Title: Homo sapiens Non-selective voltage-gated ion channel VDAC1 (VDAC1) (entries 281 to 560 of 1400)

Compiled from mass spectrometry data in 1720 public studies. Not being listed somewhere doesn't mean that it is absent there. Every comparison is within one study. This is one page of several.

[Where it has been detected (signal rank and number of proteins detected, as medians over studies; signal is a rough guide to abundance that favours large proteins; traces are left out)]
A549 cells | rank 160 of 6100 (32 studies, middle half 120 to 190)
lung tumor | rank 140 of 4700 (5 studies, 110 to 360)
temporal artery | rank 130 of 4200 (1 study)
lung endothelial cells | rank 180 of 8500 (1 study)
SW620 cells | rank 140 of 5000 (6 studies, 76 to 270)
keratinocytes | rank 130 of 4100 (6 studies, 57 to 290)
kidney endothelial cells | rank 180 of 8500 (1 study)
MEG-01 cells | rank 170 of 7300 (2 studies, 160 to 180)
SW1710 cells | rank 100 of 2500 (1 study)
A549-hACE2 cells | rank 160 of 6700 (1 study)
OE19 cells | rank 120 of 3200 (1 study)
iPSC-derived neurons | rank 170 of 6800 (6 studies, 60 to 250)
cerebral cortex | rank 140 of 4600 (6 studies, 64 to 430)
ovarian clear cell carcinoma cells | rank 160 of 6100 (1 study)
OSU-CLL cells | rank 60 of 840 (1 study)
myocardium | rank 110 of 2800 (1 study)
gingival fibroblasts (Homo sapiens with Human alphaherpesvirus 1) | rank 150 of 5200 (1 study)
pancreatic cancer cell lines | rank 120 of 3500 (1 study)
hepatocyte-like cells | rank 120 of 3300 (1 study)
293T cells | rank 150 of 5400 (2 studies, 78 to 230)
WM239A cells | rank 180 of 7200 (1 study)
T cells | rank 130 of 3700 (7 studies, 69 to 330)
SK-N-SH cells (Homo sapiens with West Nile virus) | rank 120 of 3200 (1 study)
tumor-associated macrophages | rank 140 of 4700 (2 studies, 110 to 180)
iPSC-derived dopaminergic neurons | rank 200 of 8800 (1 study)
A549-hACE2 cells (Homo sapiens with Severe acute respiratory syndrome coronavirus 2) | rank 170 of 6700 (1 study)
HPB-ALL cells | rank 120 of 3200 (1 study)
CD4+CCR6+ T cells | rank 150 of 5000 (1 study)
Caki-2 cells | rank 98 of 2100 (2 studies, 77 to 120)
epidermal keratinocytes | rank 120 of 2900 (3 studies, 84 to 490)
primary hepatocytes | rank 150 of 4900 (3 studies, 140 to 210)
pancreatic tumor | rank 160 of 5100 (4 studies, 120 to 190)
muscle-tendon tissue | rank 120 of 3000 (1 study)
kidney tubulointerstitium | rank 180 of 6800 (1 study)
paraganglioma | rank 130 of 3500 (1 study)
cultured adipocytes | rank 170 of 6000 (1 study)
U-87 MG cells | rank 160 of 5200 (4 studies, 130 to 190)
IMR-90 cells | rank 190 of 7500 (1 study)
KM12SM cells | rank 180 of 6700 (1 study)
premotor cortex | rank 130 of 3700 (1 study)
AML cells | rank 170 of 6000 (3 studies, 100 to 820)
cancer-associated fibroblasts | rank 180 of 6700 (2 studies, 130 to 240)
THP-1 cells | rank 150 of 4400 (20 studies, middle half 110 to 200)
skin tumor | rank 130 of 3500 (2 studies, 110 to 150)
SU-DIPGXIII cells | rank 110 of 2600 (1 study)
ALL-SIL cells | rank 130 of 3300 (1 study)
HK-2 cells (Homo sapiens with Severe acute respiratory syndrome coronavirus 2) | rank 150 of 4300 (1 study)
AC16 cells (Homo sapiens with Severe acute respiratory syndrome coronavirus 2) | rank 150 of 4400 (1 study)
HEK293 Flp-In cells | rank 210 of 8400 (1 study)
neural stem cells | rank 210 of 8400 (2 studies, 87 to 320)
SK-N-SH cells (Homo sapiens with Japanese encephalitis virus) | rank 130 of 3200 (1 study)
Huh7 cells (Homo sapiens with Severe acute respiratory syndrome coronavirus 2) | rank 170 of 5900 (2 studies, 120 to 220)
left atrial appendage | rank 100 of 2200 (1 study)
SD-1 cells | rank 170 of 5700 (1 study)
92-1 cells | rank 120 of 2900 (1 study)
SK-N-BE(2)-C cells | rank 160 of 4700 (1 study)
ECRF24 cells | rank 130 of 3300 (1 study)
HFFF-TERT fibroblasts (Homo sapiens with human cytomegalovirus) | rank 170 of 5800 (1 study)
MKL-1 cells (Homo sapiens with Merkel cell polyomavirus) | rank 140 of 3900 (1 study)
Huh7 cells (Homo sapiens with Dengue virus) | rank 97 of 1800 (1 study)
CD4+ T cells | rank 120 of 2700 (5 studies, 33 to 260)
Huh7 xenograft tumor (Homo sapiens with Mus musculus) | rank 150 of 4400 (1 study)
LX-2 cells | rank 200 of 7300 (2 studies, 120 to 270)
OKF6/TERT1 cells | rank 150 of 4100 (1 study)
NCI-H660 cells | rank 220 of 9500 (1 study)
Patu-T cells | rank 120 of 2800 (1 study)
P12-ICHIKAWA cells | rank 130 of 3300 (1 study)
LN-229 cells | rank 100 of 2000 (2 studies, 56 to 150)
fibroblasts (Homo sapiens with Human betaherpesvirus 5) | rank 190 of 6900 (1 study)
SUP-T1 cells | rank 120 of 2700 (2 studies, 81 to 160)
Kasumi-1 cells | rank 170 of 5200 (2 studies, 120 to 210)
SK-OV-3 cells | rank 140 of 3400 (6 studies, 86 to 250)
U2OS cells | rank 160 of 4800 (20 studies, middle half 100 to 210)
skeletal muscle fibers | rank 110 of 2200 (7 studies, 64 to 180)
MNT-1 cells | rank 180 of 5800 (2 studies, 96 to 270)
OECM-1 cells | rank 200 of 6700 (1 study)
skin mast cells | rank 130 of 2900 (1 study)
metastatic tumor | rank 110 of 2100 (1 study)
medulloblastoma | rank 210 of 7700 (2 studies, 120 to 300)
brainstem organoids | rank 130 of 3000 (1 study)
Caki-1 cells | rank 110 of 2200 (3 studies, 100 to 140)
colorectal tumor | rank 150 of 4000 (5 studies, 78 to 220)
A549 cells (Homo sapiens with Simian adenovirus Y25 with Severe acute respiratory syndrome coronavirus 2) | rank 190 of 6400 (1 study)
HD-MB03 cells | rank 160 of 4300 (2 studies)
HEK293 cells | rank 180 of 5400 (53 studies, middle half 110 to 290)
iPSC-derived midbrain dopaminergic neurons | rank 200 of 6800 (2 studies, 120 to 280)
AsPC-1 cells | rank 150 of 4000 (3 studies, 58 to 210)
K029A cells | rank 200 of 6600 (1 study)
type 1 skeletal muscle fibers | rank 110 of 1900 (1 study)
chronic lymphocytic leukemia cells | rank 150 of 3800 (3 studies, 95 to 310)
THP-1 macrophages | rank 160 of 4000 (10 studies, middle half 110 to 180)
bronchial epithelial cells (Homo sapiens with Severe acute respiratory syndrome-related coronavirus) | rank 180 of 5400 (1 study)
HPNE cells | rank 170 of 4900 (1 study)
brown adipocytes | rank 140 of 3100 (1 study)
SK-N-SH cells (Homo sapiens with Severe acute respiratory syndrome coronavirus 2) | rank 170 of 4600 (1 study)
ML-2 cells | rank 190 of 5800 (1 study)
trophectoderm-like cells | rank 230 of 8600 (1 study)
frontal cortex | rank 150 of 3500 (6 studies, 35 to 970)
glioma stem cells | rank 210 of 7000 (3 studies, 140 to 210)
OVSAHO cells | rank 180 of 5000 (1 study)
ARPE-19 cells | rank 200 of 6600 (2 studies, 130 to 280)
QBI-293 cells | rank 210 of 7000 (1 study)
OMM2.5 cells | rank 140 of 3400 (1 study)
leukemic stem/progenitor cells | rank 220 of 7800 (1 study)
midbrain organoids | rank 170 of 4400 (2 studies, 150 to 180)
786-O cells | rank 100 of 1600 (3 studies, 98 to 120)
bone marrow leukemic blasts | rank 120 of 2200 (1 study)
RPTEC/TERT1 cells | rank 150 of 3300 (2 studies, 140 to 150)
BT40 cells | rank 170 of 4600 (1 study)
brain organoids (Homo sapiens with Oropouche virus) | rank 180 of 5200 (1 study)
22Rv1 cells | rank 180 of 5100 (9 studies, middle half 170 to 200)
CD8+ CAR-T cells | rank 200 of 6400 (1 study)
dermal fibroblasts | rank 190 of 5300 (10 studies, middle half 140 to 290)
SCC13 cells | rank 170 of 4400 (1 study)
MDA-MB-231 cells | rank 160 of 4100 (40 studies, middle half 100 to 230)
patient-derived glioblastoma cells | rank 160 of 4100 (1 study)
lung adenocarcinoma cells | rank 200 of 5600 (3 studies, 58 to 320)
brain | rank 160 of 3800 (7 studies, 92 to 490)
Huh7 cells (Homo sapiens with Poliovirus) | rank 110 of 1800 (1 study)
cardiac fibroblasts | rank 150 of 3200 (2 studies, 80 to 220)
kidney organoids | rank 160 of 3800 (2 studies, 150 to 170)
dermal microvascular endothelial cells | rank 210 of 6700 (2 studies, 160 to 260)
NCI-H23 cells | rank 190 of 5400 (2 studies, 80 to 300)
ovarian tumor | rank 220 of 7300 (3 studies, 180 to 350)
Huh-7 Lunet cells | rank 140 of 2700 (1 study)
HEK293T cells | rank 190 of 5200 (47 studies, middle half 140 to 380)
DAOY cells | rank 200 of 5900 (2 studies, 130 to 280)
SIG-M5 cells | rank 200 of 5800 (1 study)
CFPAC-1 cells | rank 120 of 2200 (2 studies, 110 to 140)
articular chondrocytes | rank 170 of 4000 (2 studies, 75 to 260)
HUVEC-CS cells | rank 210 of 5900 (1 study)
lymphoblastoid cells | rank 160 of 3600 (2 studies, 140 to 180)
bone marrow mesenchymal stromal cells | rank 190 of 4800 (2 studies, 150 to 220)
HAP1 cells | rank 230 of 7000 (12 studies, middle half 160 to 270)
NCM460 cells | rank 99 of 1300 (1 study)
EOL-1 cells | rank 210 of 5900 (1 study)
GAMG cells | rank 230 of 7000 (2 studies, 130 to 320)
duodenal organoid cells | rank 13 of 23 (1 study)
SNU-423 cells | rank 220 of 6600 (1 study)
induced hepatocytes | rank 210 of 5900 (1 study)
head and neck squamous cell carcinoma tumor | rank 260 of 9200 (1 study)
colon cancer cells | rank 210 of 6100 (1 study)
Jurkat cells | rank 210 of 5600 (19 studies, middle half 140 to 310)
SeAx cells | rank 160 of 3500 (1 study)
LUHMES cells | rank 190 of 4700 (2 studies, 51 to 330)
bronchial epithelial cells (Homo sapiens with Severe acute respiratory syndrome coronavirus 2) | rank 200 of 5400 (1 study)
HCT116 cells | rank 200 of 5100 (34 studies, middle half 120 to 240)
intermediate monocytes | rank 180 of 4100 (1 study)
WM-266-4 cells | rank 140 of 2500 (1 study)
white matter | rank 120 of 2000 (6 studies, 25 to 340)
AMO-1 cells | rank 170 of 3900 (2 studies, 130 to 220)
SW48 cells | rank 160 of 3400 (1 study)
HCC38 cells | rank 86 of 960 (1 study)
MCF7 and T47D cells | rank 240 of 7400 (1 study)
A375 cells | rank 210 of 5600 (14 studies, middle half 110 to 300)
H1975 cells | rank 150 of 3000 (1 study)
SKM-1 cells | rank 220 of 6000 (1 study)
ERα-CALUX cells | rank 190 of 4700 (1 study)
MCF7-TR cells | rank 100 of 1300 (1 study)
NCI-H1650 cells | rank 160 of 3300 (1 study)
transplanted colon organoids | rank 190 of 4700 (1 study)
OV81.2 cells | rank 240 of 7200 (1 study)
A2780 cells | rank 220 of 6100 (4 studies, 51 to 440)
KM12L4a cells | rank 210 of 5600 (1 study)
PNT1A cells | rank 200 of 5300 (1 study)
peripheral blood AML blasts | rank 210 of 5500 (1 study)
KMS-34 cells | rank 190 of 4700 (1 study)
JeKo-1 cells | rank 210 of 5500 (1 study)
SK-N-BE(2) cells | rank 230 of 6600 (2 studies, 220 to 240)
monocyte-derived macrophages | rank 180 of 3900 (10 studies, middle half 120 to 230)
OCI-AML5 cells | rank 220 of 5900 (1 study)
THP-1 macrophages (Homo sapiens with Vaccinia virus) | rank 240 of 7200 (1 study)
SNU-387 cells | rank 230 of 6300 (2 studies, 180 to 280)
T47D cells | rank 190 of 4300 (8 studies, middle half 150 to 350)
RS4;11 cells | rank 220 of 5800 (1 study)
MV4-11 cells | rank 230 of 6300 (6 studies, 180 to 320)
Hs 766T cells | rank 140 of 2400 (2 studies, 76 to 210)
NT2-D1 cells | rank 200 of 4800 (1 study)
WPMY-1 cells | rank 160 of 3100 (1 study)
A549 cells (Homo sapiens with Influenza B virus) | rank 210 of 5300 (1 study)
induced pluripotent stem cells | rank 240 of 7000 (20 studies, middle half 180 to 340)
1321N1 cells | rank 300 of 11000 (1 study)
lentoid bodies | rank 280 of 8700 (1 study)
BE(2)-C cells | rank 220 of 5400 (2 studies, 56 to 380)
anterior lens capsule | rank 220 of 5500 (1 study)
NCI-H838 cells | rank 170 of 3100 (1 study)
HEK293A cells | rank 200 of 4400 (1 study)
cartilage chondrocytes | rank 170 of 3100 (1 study)
coronary artery smooth muscle cells | rank 180 of 3600 (2 studies, 150 to 200)
fibroblasts (Homo sapiens with human cytomegalovirus) | rank 240 of 6600 (1 study)
PC-3 cells | rank 230 of 5800 (10 studies, middle half 170 to 250)
MD55A3 cells | rank 260 of 7700 (1 study)
myoblasts (Homo sapiens with Zika virus) | rank 170 of 3300 (1 study)
Hep3B2.1-7 cells | rank 240 of 6600 (1 study)
MCF7 cells | rank 190 of 4000 (38 studies, middle half 130 to 280)
RKO cells | rank 220 of 5200 (9 studies, middle half 210 to 780)
adrenal medulla | rank 150 of 2400 (1 study)
ileum | rank 180 of 3500 (1 study)
NT2 cells | rank 240 of 6100 (2 studies, 230 to 240)
MelJuSo cells | rank 220 of 5000 (2 studies, 190 to 240)
MRC-5 cells | rank 180 of 3500 (3 studies, 170 to 440)
BT-549 cells | rank 230 of 5900 (4 studies, 200 to 1300)
Flp-In 293 cells | rank 270 of 7700 (1 study)
JJN-3 cells | rank 280 of 8400 (1 study)
SH-SY5Y cells | rank 260 of 7100 (15 studies, middle half 210 to 510)
HFF-1 cells | rank 210 of 4700 (4 studies, 130 to 290)
Capan-2 cells | rank 150 of 2400 (3 studies, 64 to 230)
glioblastoma | rank 180 of 3400 (8 studies, middle half 120 to 260)
adipose tissue mast cells | rank 170 of 3000 (1 study)
H460 cells | rank 210 of 4800 (2 studies, 94 to 330)
type 2 skeletal muscle fibers | rank 140 of 1900 (1 study)
hepatocyte spheroids | rank 180 of 3200 (3 studies, 150 to 180)
H1299 cells | rank 270 of 7300 (3 studies, 100 to 390)
LS174T cells | rank 220 of 4700 (2 studies, 180 to 250)
Ishikawa cells | rank 230 of 5400 (2 studies, 100 to 360)
kidney | rank 160 of 2700 (10 studies, middle half 110 to 230)
bone marrow mesenchymal stem cells | rank 200 of 4000 (3 studies, 160 to 260)
KCNR cells | rank 300 of 8700 (1 study)
KURAMOCHI cells | rank 230 of 5100 (1 study)
embryonic stem cells | rank 270 of 7100 (6 studies, 150 to 1800)
Ramos cells | rank 210 of 4500 (5 studies, 110 to 480)
HaCaT cells (Homo sapiens with Human alphaherpesvirus 1) | rank 240 of 5800 (1 study)
endometrial stromal cells | rank 110 of 1300 (1 study)
bone marrow stromal cells | rank 170 of 2800 (2 studies, 140 to 210)
peripheral blood mononuclear cells | rank 250 of 5900 (5 studies, 130 to 490)
prostate tumor orthograft (Homo sapiens with Mus musculus) | rank 180 of 3000 (1 study)
skin fibroblasts | rank 200 of 3900 (10 studies, middle half 140 to 250)
imBMEP-A cells | rank 190 of 3500 (1 study)
K562 cells | rank 250 of 5900 (24 studies, middle half 170 to 290)
CD34+ hematopoietic stem/progenitor cells | rank 270 of 7000 (1 study)
umbilical vein endothelial cells | rank 210 of 4100 (6 studies, 84 to 1100)
HEL92.1.7 cells | rank 250 of 5800 (1 study)
HCC827 cells | rank 220 of 4500 (2 studies, 220 to 230)
HEL cells | rank 240 of 5500 (1 study)
MDA-MB-436 cells | rank 130 of 1600 (1 study)
HFFF-TERT fibroblasts (Homo sapiens with Vaccinia virus) | rank 280 of 6900 (2 studies, 110 to 450)
iPSC-derived myoblasts | rank 250 of 5700 (1 study)
bronchial epithelial cells | rank 200 of 3700 (3 studies, 24 to 220)
activated CD4+ T cells | rank 200 of 3400 (1 study)
CD34+ bone marrow cells | rank 210 of 4100 (1 study)
meibomian gland carcinoma cells | rank 200 of 3800 (1 study)
internal thoracic artery endothelial cells | rank 180 of 3000 (1 study)
PC-3 and PC-3M cells | rank 170 of 2600 (1 study)
dorsolateral prefrontal cortex | rank 180 of 2800 (1 study)
intervertebral disc (Homo sapiens with Mycobacterium tuberculosis) | rank 130 of 1400 (1 study)
OCI-AML3 cells | rank 220 of 4300 (3 studies, 160 to 230)
dermal lymphatic endothelial cells | rank 230 of 4600 (1 study)
monocytes (Homo sapiens with Zika virus) | rank 180 of 2800 (1 study)
renal proximal tubular epithelial cells | rank 300 of 7500 (1 study)
HL-60 cells | rank 230 of 4600 (6 studies, 110 to 480)
SEM cells | rank 310 of 8100 (1 study)
SK-BR-3 cells | rank 260 of 5600 (3 studies, 170 to 820)
BPH1 cells | rank 140 of 1600 (1 study)
RD cells (Homo sapiens with Enterovirus A71) | rank 180 of 2600 (1 study)
H1688 cells | rank 160 of 2200 (1 study)
H226 cells | rank 190 of 3100 (1 study)
MFM223 and MDA-MB-231 cells | rank 290 of 6900 (1 study)
hTERT RPE-1 cells | rank 290 of 7100 (3 studies, 130 to 760)
sonicate fluid | rank 180 of 2700 (1 study)
rectal cancer | rank 220 of 4000 (1 study)
medulloblastoma tumor | rank 320 of 8300 (1 study)
KG-1 cells | rank 270 of 6000 (1 study)
A549 cells (Homo sapiens with Severe acute respiratory syndrome coronavirus 2) | rank 220 of 4100 (4 studies, 87 to 340)
iPS cells | rank 200 of 3400 (5 studies, 97 to 270)
HFFF-TERT fibroblasts | rank 290 of 6900 (2 studies, 120 to 470)
neuroblastoma cells | rank 140 of 1600 (3 studies, 57 to 380)
bone marrow | rank 220 of 3800 (2 studies, 180 to 250)
QH cells | rank 210 of 3500 (1 study)
HPDE cells | rank 180 of 2500 (1 study)
MM.1S cells | rank 270 of 5600 (8 studies, middle half 150 to 450)
Mast97 cells | rank 330 of 8700 (1 study)
hepatocytes | rank 210 of 3500 (7 studies, 130 to 280)
Huh7 cells (Homo sapiens with Zika virus) | rank 150 of 1800 (1 study)
induced regulatory T cells | rank 210 of 3500 (1 study)
adipose-derived stem cells | rank 200 of 3100 (1 study)
bone marrow plasma cells | rank 250 of 4900 (2 studies, 86 to 420)
coronary artery endothelial cells | rank 220 of 3900 (4 studies, 88 to 260)
NCI-H1568 cells | rank 310 of 7200 (1 study)
Burkitt lymphoma tumor | rank 250 of 4900 (1 study)
pluripotent stem cell-derived neurons | rank 230 of 4100 (1 study)